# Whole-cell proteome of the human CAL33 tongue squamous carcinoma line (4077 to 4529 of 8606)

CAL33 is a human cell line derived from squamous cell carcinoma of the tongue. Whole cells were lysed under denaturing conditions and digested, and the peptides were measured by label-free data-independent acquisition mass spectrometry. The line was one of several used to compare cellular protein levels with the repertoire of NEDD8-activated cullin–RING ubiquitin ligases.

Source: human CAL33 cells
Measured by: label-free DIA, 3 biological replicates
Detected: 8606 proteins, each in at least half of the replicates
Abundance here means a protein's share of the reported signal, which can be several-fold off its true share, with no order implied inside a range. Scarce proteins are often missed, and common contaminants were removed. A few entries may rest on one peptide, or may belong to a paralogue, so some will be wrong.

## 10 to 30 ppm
AACS
ABCB7
ABI2
ACAD8
ACOX1
ACTR10
ACTR5
ACTR8
ADAM17
ADAM9
ADARB1
ADO
AIDA
AK6
AKT2
ALAD
ALDH6A1
ANAPC2
ANKMY2
ANO6
APH1A
APIP
APOOL
APPL1
AQP3
ARHGAP10
ARHGDIB
ARHGEF12
ARHGEF18
ARK2N
ARVCF
ASCC1
ASH2L
ATG9A
ATP13A1
ATP5MJ
ATP6V1D
ATXN2
AURKAIP1
AVEN
BAK1
BBX
BCL2L1
BCL7C
BCL9L
BCR
BCS1L
BDH1
BET1
BLTP3A
BNIP2
BPHL
BUB1B
BUD13
C19orf25
C19orf53
C2orf49
C5orf22
C9orf78
CABIN1
CACTIN
CANT1
CARMIL2
CARS2
CBX4
CCDC83
CCDC85C
CCDC9
CCNA2
CCNYL1
CD1E
CD226
CD55
CDIPT
CEBPG
CEP44
CEP55
CEP85
CEP97
CFAP52
CHD1L
CHD3
CHEK2
CHUK
CIAO3
CIT
CLCC1
CLDN1
CMTM6
CNNM3
CNOT10
CNTN1
CNTNAP1
COL18A1
COMMD8
COQ3
COQ5
COQ7
CORO2A
CPVL
CRLF3
CRTC2
CRYAB
CWC25
CWC27
CXorf38
CYB561
DAXX
DCAF1
DCP1A
DCTN4
DCTN6
DHX37
DHX8
DMXL1
DNAH5
DNAJC10
DNAJC25
DOLPP1
DPCD
DPH2
DVL2
EAF1
ECD
ECI2
EEF1AKMT4
EEF2K
EEFSEC
EFL1
EHBP1
EHHADH
EIF2B2
ELOA
ELOVL7
ERCC6L
ESPL1
EXOC6B
EXOC8
F3
FAM110C
FAM241B
FAM83G
FBXO3
FBXO39
FCHSD2
FERMT1
FHIP2A
FLOT1
FMC1
FOCAD
FSAF1
FTO
FUNDC2
FXYD5
GABARAP
GAK
GALNS
GAMT
GEMIN2
GGH
GLCE
GLE1
GLMN
GLRX5
GMPR
GNAQ
GNPNAT1
GOLGA8CP
GOLPH3
GOLPH3L
GPATCH4
GRIPAP1
GSTM2
GTF2E1
HACD2
HDHD2
HEATR3
HIF1AN
HPS6
IDH3G
IGFBP2
IGFBP6
ILRUN
INTS11
INTS14
INTS4
IRF3
ISCA1
JTB
KAT7
KCMF1
KIF21A
KIFC1
KIN
KLC3
KLC4
KLHL12
L2HGDH
LACTB
LAMTOR4
LRRFIP2
LRRN4
LYPLAL1
LYRM4
LYSMD2
LZTFL1
MAGED1
MAN1A2
MAP1A
MAP3K2
MAPRE2
MARK3
MAST4
MBNL2
MCM3AP
MEA1
MED20
MED29
MGAT1
MGAT2
MICAL3
MICALL2
MICOS13
MID1
MINDY3
MINK1
MIOS
MOB3A
MORC3
MPHOSPH6
MPHOSPH8
MPI
MPV17L2
MRC2
MRPL35
MRPL51
MRPS14
MRPS18A
MSMO1
MSRB2
MSTO1
MT-ATP6
MT-ND5
MTMR6
MTRR
MYC
MYO10
NAA30
NAB1
NARS2
NCAPH2
NDRG4
NDUFA6
NDUFAF7
NEB
NEB
NEMF
NIPBL
NIT1
NLRX1
NMRK1
NOL8
NQO2
NRM
NT5C
NT5C3B
NUDT15
NUDT19
NUMBL
OCRL
ORC3
ORC5
OS9
OTUD7B
PABPN1
PADI3
PALMD
PANK2
PANX1
PAXBP1
PCCB
PCDHGB7
PDCD2
PDCD2L
PDPR
PDZD8
PERP
PEX1
PFN2
PGPEP1
PHC2
PHLDA1
PIGO
PIK3C2A
PIKFYVE
PIR
PITX1
PLSCR1
POGZ
POLD3
POLR1F
POLR3F
PON2
POP7
PPP2R2D
PPP4R3A
PRKAG1
PRPF18
PRPF38A
PRPSAP1
PRSS12
PTGFRN
PTPN2
PTPRK
PUM2
PVR
QSER1
RAB11A
RAB27A
RAB39A
RAB9A
RABAC1
RABGGTB
RALGAPB
RANBP10
RBM15B
RBM22
RBM45
RBM5
RCC1L
RCOR3
REEP4
RETREG3
REXO4
RFT1
RHOB
RHPN2
RING1
RIOX1
RNF181
RNGTT
RP2
RPL39/RPL39P5
RPP25L
RPS19BP1
RRAGC
RRP36
RSBN1L
RSF1
RUFY2
SAC3D1
SACM1L
SAMD4B
SAPCD2
SBF1
SC5D
SCLY
SCRN2
SERINC3
SERPINB13
SFSWAP
SFT2D1
SFT2D2
SGPL1
SIGMAR1
SIK3
SKIC2
SLC16A3
SLC25A44
SLC67A1
SLFN11
SLPI
SLU7
SMAP1
SMARCAD1
SMG1
SNAPIN
SNF8
SNX18
SP110
SPAG7
SPECC1L
SPG21
SPTY2D1
STARD3NL
STAT5B
STAT6
STRBP
STX10
STX12
STX18
SULT1E1
SURF1
SYN1
TAB1
TAF5
TAOK1
TBC1D14
TCAF1
TCP11L1
TDRD7
THOC7
TIMM17A
TMEM123
TMEM131
TMEM184C
TMEM201
TMEM238
TMEM245
TMEM259
TMEM38B
TMEM97
TMUB2
TOM1
TOR1A
TP73
TPD52L1
TRIM21
TRNT1
TTC19
TTI1
TXNDC15
UBAC1
UBE2J1
UEVLD
UNC119B
USF2
USP54
UTP25
VAC14
VEZT
VIRMA
VMA22
VPS36
VPS37A
VRK2
WAPL
WBP2
WDR4
WDR91
XIAP
ZBTB8OS
ZC3H13
ZC3HC1
ZCCHC3
ZCRB1
ZFAND6
ZFYVE16
ZMAT2
ZMIZ1
ZNF148
ZRSR2
ZWINT